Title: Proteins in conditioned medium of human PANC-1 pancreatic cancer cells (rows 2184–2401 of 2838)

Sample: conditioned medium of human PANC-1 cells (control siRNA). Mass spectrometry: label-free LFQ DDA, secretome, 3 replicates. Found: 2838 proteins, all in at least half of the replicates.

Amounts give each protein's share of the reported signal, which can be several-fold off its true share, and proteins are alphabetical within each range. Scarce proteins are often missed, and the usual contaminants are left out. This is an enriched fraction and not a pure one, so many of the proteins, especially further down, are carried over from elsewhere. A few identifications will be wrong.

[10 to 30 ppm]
{"gene name": "ADM", "description": "Pro-adrenomedullin"}
{"gene name": "ANXA11", "description": "Annexin A11"}
{"gene name": "ANXA7", "description": "Annexin A7"}
{"gene name": "ARFIP1", "description": "Arfaptin-1"}
{"gene name": "ASRGL1", "description": "Isoaspartyl peptidase/L-asparaginase"}
{"gene name": "ATP6V1G1", "description": "V-type proton ATPase subunit G 1"}
{"gene name": "BAX", "description": "Apoptosis regulator BAX"}
{"gene name": "BUD31", "description": "Protein BUD31 homolog"}
{"gene name": "C1orf174", "description": "UPF0688 protein C1orf174"}
{"gene name": "CADM4", "description": "Cell adhesion molecule 4"}
{"gene name": "CARM1", "description": "Histone-arginine methyltransferase CARM1"}
{"gene name": "CERT1", "description": "Ceramide transfer protein"}
{"gene name": "CGB7/CGB3/CGB2/…", "description": "Choriogonadotropin subunit beta 7"}
{"gene name": "CHM", "description": "Rab proteins geranylgeranyltransferase component A 1"}
{"gene name": "CLIP2", "description": "CAP-Gly domain-containing linker protein 2"}
{"gene name": "CLNS1A", "description": "Methylosome subunit pICln"}
{"gene name": "CMC1", "description": "COX assembly mitochondrial protein homolog"}
{"gene name": "COL3A1", "description": "Collagen alpha-1(III) chain"}
{"gene name": "CPNE3", "description": "Copine-3"}
{"gene name": "CPSF3", "description": "Cleavage and polyadenylation specificity factor subunit 3"}
{"gene name": "CTR9", "description": "RNA polymerase-associated protein CTR9 homolog"}
{"gene name": "DHX16", "description": "Pre-mRNA-splicing factor ATP-dependent RNA helicase DHX16"}
{"gene name": "DHX29", "description": "ATP-dependent RNA helicase DHX29"}
{"gene name": "DLGAP4", "description": "Disks large-associated protein 4"}
{"gene name": "DPH5", "description": "Diphthine methyl ester synthase"}
{"gene name": "EIF2AK2", "description": "Interferon-induced, double-stranded RNA-activated protein kinase"}
{"gene name": "EIF2B2", "description": "Translation initiation factor eIF2B subunit beta"}
{"gene name": "EMD", "description": "Emerin"}
{"gene name": "ERCC6L", "description": "DNA excision repair protein ERCC-6-like"}
{"gene name": "EXOSC4", "description": "Exosome complex component RRP41"}
{"gene name": "FAHD1", "description": "Oxaloacetate tautomerase FAHD1, mitochondrial"}
{"gene name": "FNBP1", "description": "Formin-binding protein 1"}
{"gene name": "GCN1", "description": "Stalled ribosome sensor GCN1"}
{"gene name": "GGPS1", "description": "Geranylgeranyl pyrophosphate synthase"}
{"gene name": "GNL1", "description": "Guanine nucleotide-binding protein-like 1"}
{"gene name": "GOLGA4", "description": "Golgin subfamily A member 4"}
{"gene name": "GSK3A", "description": "Glycogen synthase kinase-3 alpha"}
{"gene name": "GTF2B", "description": "Transcription initiation factor IIB"}
{"gene name": "GTF2I", "description": "General transcription factor II-I"}
{"gene name": "HIP1R", "description": "Huntingtin-interacting protein 1-related protein"}
{"gene name": "HPF1", "description": "Histone PARylation factor 1"}
{"gene name": "HTATSF1", "description": "17S U2 SnRNP complex component HTATSF1"}
{"gene name": "IGFBPL1", "description": "Insulin-like growth factor-binding protein-like 1"}
{"gene name": "KIRREL1", "description": "Kin of IRRE-like protein 1"}
{"gene name": "LAMTOR5", "description": "Ragulator complex protein LAMTOR5"}
{"gene name": "LIMS1/LIMS2", "description": "LIM and senescent cell antigen-like-containing domain protein 1"}
{"gene name": "LRP5", "description": "Low-density lipoprotein receptor-related protein 5"}
{"gene name": "MAPDA", "description": "N6-Methyl-AMP deaminase"}
{"gene name": "MB21D2", "description": "Nucleotidyltransferase MB21D2"}
{"gene name": "MIER1", "description": "Mesoderm induction early response protein 1"}
{"gene name": "MPP1", "description": "55 kDa erythrocyte membrane protein"}
{"gene name": "MYO6", "description": "Unconventional myosin-VI"}
{"gene name": "NAGLU", "description": "Alpha-N-acetylglucosaminidase"}
{"gene name": "NCAPD2", "description": "Condensin complex subunit 1"}
{"gene name": "NCOA5", "description": "Nuclear receptor coactivator 5"}
{"gene name": "NLGN2", "description": "Neuroligin-2"}
{"gene name": "NMD3", "description": "60S ribosomal export protein NMD3"}
{"gene name": "NOP2", "description": "28S rRNA (cytosine(4447)-C(5))-methyltransferase"}
{"gene name": "NOTCH1", "description": "Neurogenic locus notch homolog protein 1"}
{"gene name": "NR2C2AP", "description": "Nuclear receptor 2C2-associated protein"}
{"gene name": "NUP37", "description": "Nucleoporin Nup37"}
{"gene name": "OAF", "description": "Out at first protein homolog"}
{"gene name": "OSGEP", "description": "tRNA N6-adenosine threonylcarbamoyltransferase"}
{"gene name": "OVCA2", "description": "Esterase OVCA2"}
{"gene name": "PARN", "description": "Poly(A)-specific ribonuclease PARN"}
{"gene name": "PAXX", "description": "Protein PAXX"}
{"gene name": "PCBD2", "description": "Pterin-4-alpha-carbinolamine dehydratase 2"}
{"gene name": "PDS5A", "description": "Sister chromatid cohesion protein PDS5 homolog A"}
{"gene name": "PELP1", "description": "Proline-, glutamic acid- and leucine-rich protein 1"}
{"gene name": "POLR2G", "description": "DNA-directed RNA polymerase II subunit RPB7"}
{"gene name": "PPM1A", "description": "Protein phosphatase 1A"}
{"gene name": "PPP1R11", "description": "E3 ubiquitin-protein ligase PPP1R11"}
{"gene name": "PRKAR1B", "description": "cAMP-dependent protein kinase type I-beta regulatory subunit"}
{"gene name": "PRPF3", "description": "U4/U6 small nuclear ribonucleoprotein Prp3"}
{"gene name": "PTK2", "description": "Focal adhesion kinase 1"}
{"gene name": "RAB10", "description": "Ras-related protein Rab-10"}
{"gene name": "RABGAP1", "description": "Rab GTPase-activating protein 1"}
{"gene name": "RACGAP1", "description": "Rac GTPase-activating protein 1"}
{"gene name": "RAP2B", "description": "Ras-related protein Rap-2b"}
{"gene name": "RBM22", "description": "Pre-mRNA-splicing factor RBM22"}
{"gene name": "RHOG", "description": "Rho-related GTP-binding protein RhoG"}
{"gene name": "RPIA", "description": "Ribose-5-phosphate isomerase"}
{"gene name": "RRAS2", "description": "Ras-related protein R-Ras2"}
{"gene name": "SAP30BP", "description": "SAP30-binding protein"}
{"gene name": "SERPINB1", "description": "Leukocyte elastase inhibitor"}
{"gene name": "SETD3", "description": "Actin-histidine N-methyltransferase"}
{"gene name": "SH3GLB1", "description": "Endophilin-B1"}
{"gene name": "SHPK", "description": "Sedoheptulokinase"}
{"gene name": "SIN3A", "description": "Paired amphipathic helix protein Sin3a"}
{"gene name": "SPIN1", "description": "Spindlin-1"}
{"gene name": "SSC5D", "description": "Soluble scavenger receptor cysteine-rich domain-containing protein SSC5D"}
{"gene name": "ST3GAL1", "description": "CMP-N-acetylneuraminate-beta-galactosamide-alpha-2,3-sialyltransferase 1"}
{"gene name": "STAG2", "description": "Cohesin subunit SA-2"}
{"gene name": "SYAP1", "description": "Synapse-associated protein 1"}
{"gene name": "TAF10", "description": "Transcription initiation factor TFIID subunit 10"}
{"gene name": "TBC1D5", "description": "TBC1 domain family member 5"}
{"gene name": "TBCE", "description": "Tubulin-specific chaperone E"}
{"gene name": "THOC2", "description": "THO complex subunit 2"}
{"gene name": "THOC3", "description": "THO complex subunit 3"}
{"gene name": "THSD7A", "description": "Thrombospondin type-1 domain-containing protein 7A"}
{"gene name": "TIMM9", "description": "Mitochondrial import inner membrane translocase subunit Tim9"}
{"gene name": "TRAPPC3", "description": "Trafficking protein particle complex subunit 3"}
{"gene name": "TRIO", "description": "Triple functional domain protein"}
{"gene name": "TXNDC15", "description": "Thioredoxin domain-containing protein 15"}
{"gene name": "TXNDC9", "description": "Thioredoxin domain-containing protein 9"}
{"gene name": "U2AF1", "description": "Splicing factor U2AF 35 kDa subunit"}
{"gene name": "UBE2L6", "description": "Ubiquitin/ISG15-conjugating enzyme E2 L6"}
{"gene name": "UBE4B", "description": "Ubiquitin conjugation factor E4 B"}
{"gene name": "UBTF", "description": "Nucleolar transcription factor 1"}
{"gene name": "UPF1", "description": "Regulator of nonsense transcripts 1"}
{"gene name": "USP10", "description": "Ubiquitin carboxyl-terminal hydrolase 10"}
{"gene name": "USP8", "description": "Ubiquitin carboxyl-terminal hydrolase 8"}
{"gene name": "VPS26B", "description": "Vacuolar protein sorting-associated protein 26B"}
{"gene name": "ZNF787", "description": "Zinc finger protein 787"}

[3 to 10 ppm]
{"gene": "AAR2", "description": "Protein AAR2 homolog"}
{"gene": "ACVR1", "description": "Activin receptor type-1"}
{"gene": "AKT1S1", "description": "Proline-rich AKT1 substrate 1"}
{"gene": "ANXA6", "description": "Annexin A6"}
{"gene": "ARFIP2", "description": "Arfaptin-2"}
{"gene": "ARHGAP12", "description": "Rho GTPase-activating protein 12"}
{"gene": "ARHGEF1", "description": "Rho guanine nucleotide exchange factor 1"}
{"gene": "ASL", "description": "Argininosuccinate lyase"}
{"gene": "ATG3", "description": "Ubiquitin-like-conjugating enzyme ATG3"}
{"gene": "ATP1B3", "description": "Sodium/potassium-transporting ATPase subunit beta-3"}
{"gene": "ATP6V1F", "description": "V-type proton ATPase subunit F"}
{"gene": "B4GALT6", "description": "Beta-1,4-galactosyltransferase 6"}
{"gene": "BID", "description": "BH3-interacting domain death agonist"}
{"gene": "BST1", "description": "ADP-ribosyl cyclase/cyclic ADP-ribose hydrolase 2"}
{"gene": "C1QL1", "description": "C1q-related factor"}
{"gene": "CAMK2G", "description": "Calcium/calmodulin-dependent protein kinase type II subunit gamma"}
{"gene": "CARS", "description": ""}
{"gene": "CCDC124", "description": "Coiled-coil domain-containing protein 124"}
{"gene": "CCNH", "description": "Cyclin-H"}
{"gene": "CFB", "description": "Complement factor B"}
{"gene": "CLASP2", "description": "CLIP-associating protein 2"}
{"gene": "COL11A1", "description": "Collagen alpha-1(XI) chain"}
{"gene": "CTBP2", "description": "C-terminal-binding protein 2"}
{"gene": "CTDP1", "description": "RNA polymerase II subunit A C-terminal domain phosphatase"}
{"gene": "DOCK10", "description": "Dedicator of cytokinesis protein 10"}
{"gene": "EBNA1BP2", "description": "Probable rRNA-processing protein EBP2"}
{"gene": "EIPR1", "description": "EARP and GARP complex-interacting protein 1"}
{"gene": "ERI3", "description": "ERI1 exoribonuclease 3"}
{"gene": "FBXO22", "description": "F-box only protein 22"}
{"gene": "FNBP4", "description": "Formin-binding protein 4"}
{"gene": "GALNT6", "description": "Polypeptide N-acetylgalactosaminyltransferase 6"}
{"gene": "GCHFR", "description": "GTP cyclohydrolase 1 feedback regulatory protein"}
{"gene": "GDPGP1", "description": "GDP-D-glucose phosphorylase 1"}
{"gene": "GEMIN6", "description": "Gem-associated protein 6"}
{"gene": "GINS4", "description": "DNA replication complex GINS protein SLD5"}
{"gene": "GOLIM4", "description": "Golgi integral membrane protein 4"}
{"gene": "GPRC5A", "description": "Retinoic acid-induced protein 3"}
{"gene": "GXYLT1", "description": "Glucoside xylosyltransferase 1"}
{"gene": "HAPLN1", "description": "Hyaluronan and proteoglycan link protein 1"}
{"gene": "HINT2", "description": "Adenosine 5'-monophosphoramidase HINT2"}
{"gene": "HNRNPUL1", "description": "Heterogeneous nuclear ribonucleoprotein U-like protein 1"}
{"gene": "IL18", "description": "Interleukin-18"}
{"gene": "IL1RAP", "description": "Interleukin-1 receptor accessory protein"}
{"gene": "ILKAP", "description": "Integrin-linked kinase-associated serine/threonine phosphatase 2C"}
{"gene": "KLC2", "description": "Kinesin light chain 2"}
{"gene": "LANCL2", "description": "LanC-like protein 2"}
{"gene": "LGALSL", "description": "Galectin-related protein"}
{"gene": "LIG1", "description": "DNA ligase 1"}
{"gene": "LRFN1", "description": "Leucine-rich repeat and fibronectin type III domain-containing protein 1"}
{"gene": "MBD3", "description": "Methyl-CpG-binding domain protein 3"}
{"gene": "METRNL", "description": "Meteorin-like protein"}
{"gene": "MMS19", "description": "MMS19 nucleotide excision repair protein homolog"}
{"gene": "MRE11", "description": "Double-strand break repair protein MRE11"}
{"gene": "MSLN", "description": "Mesothelin"}
{"gene": "MYH10", "description": "Myosin-10"}
{"gene": "NAGPA", "description": "N-acetylglucosamine-1-phosphodiester alpha-N-acetylglucosaminidase"}
{"gene": "NCAPH", "description": "Condensin complex subunit 2"}
{"gene": "NCOA7", "description": "Nuclear receptor coactivator 7"}
{"gene": "NDC80", "description": "Kinetochore protein NDC80 homolog"}
{"gene": "NEDD4L", "description": "E3 ubiquitin-protein ligase NEDD4-like"}
{"gene": "NME3", "description": "Nucleoside diphosphate kinase 3"}
{"gene": "NT5C", "description": "5'(3')-deoxyribonucleotidase, cytosolic type"}
{"gene": "NUP43", "description": "Nucleoporin Nup43"}
{"gene": "PDCD2L", "description": "Programmed cell death protein 2-like"}
{"gene": "POFUT2", "description": "GDP-fucose protein O-fucosyltransferase 2"}
{"gene": "POMGNT1", "description": "Protein O-linked-mannose beta-1,2-N-acetylglucosaminyltransferase 1"}
{"gene": "PPIF", "description": "Peptidyl-prolyl cis-trans isomerase F, mitochondrial"}
{"gene": "PRPSAP1", "description": "Phosphoribosyl pyrophosphate synthase-associated protein 1"}
{"gene": "PSMB9", "description": "Proteasome subunit beta type-9"}
{"gene": "PYM1", "description": "Partner of Y14 and mago"}
{"gene": "QTRT1", "description": "Queuine tRNA-ribosyltransferase catalytic subunit 1"}
{"gene": "RABIF", "description": "Guanine nucleotide exchange factor MSS4"}
{"gene": "RAD50", "description": "DNA repair protein RAD50"}
{"gene": "RBM24/RBM38", "description": "RNA-binding protein 24"}
{"gene": "RCOR1", "description": "REST corepressor 1"}
{"gene": "RNF114", "description": "E3 ubiquitin-protein ligase RNF114"}
{"gene": "RNF181", "description": "E3 ubiquitin-protein ligase RNF181"}
{"gene": "RNF213", "description": "E3 ubiquitin-protein ligase RNF213"}
{"gene": "RNPS1", "description": "RNA-binding protein with serine-rich domain 1"}
{"gene": "RRAGC/RRAGD", "description": "Ras-related GTP-binding protein C"}
{"gene": "RRP15", "description": "RRP15-like protein"}
{"gene": "RTF1", "description": "RNA polymerase-associated protein RTF1 homolog"}
{"gene": "RTN4R", "description": "Reticulon-4 receptor"}
{"gene": "SART3", "description": "Spliceosome associated factor 3, U4/U6 recycling protein"}
{"gene": "SMARCA5", "description": "SWI/SNF-related matrix-associated actin-dependent regulator of chromatin subfamily A member 5"}
{"gene": "SOD2", "description": "Superoxide dismutase [Mn], mitochondrial"}
{"gene": "SP100", "description": "Nuclear autoantigen Sp-100"}
{"gene": "SREK1", "description": "Splicing regulatory glutamine/lysine-rich protein 1"}
{"gene": "SRPRA", "description": "Signal recognition particle receptor subunit alpha"}
{"gene": "SUGP1", "description": "SURP and G-patch domain-containing protein 1"}
{"gene": "SYNRG", "description": "Synergin gamma"}
{"gene": "TBC1D15", "description": "TBC1 domain family member 15"}
{"gene": "TRIM16", "description": "Tripartite motif-containing protein 16"}
{"gene": "TRIM47", "description": "E3 ubiquitin-protein ligase TRIM47"}
{"gene": "TSPAN15", "description": "Tetraspanin-15"}
{"gene": "TSR2", "description": "Pre-rRNA-processing protein TSR2 homolog"}
{"gene": "TUBG1/TUBG2", "description": "Tubulin gamma-1 chain"}
{"gene": "UBE2R2", "description": "Ubiquitin-conjugating enzyme E2 R2"}
{"gene": "UBL5", "description": "Ubiquitin-like protein 5"}
{"gene": "UBR1", "description": "E3 ubiquitin-protein ligase UBR1"}
{"gene": "VPS36", "description": "Vacuolar protein-sorting-associated protein 36"}
{"gene": "VPS45", "description": "Vacuolar protein sorting-associated protein 45"}
{"gene": "WDR4", "description": "tRNA (guanine-N(7)-)-methyltransferase non-catalytic subunit WDR4"}
{"gene": "ZNF638", "description": "Zinc finger protein 638"}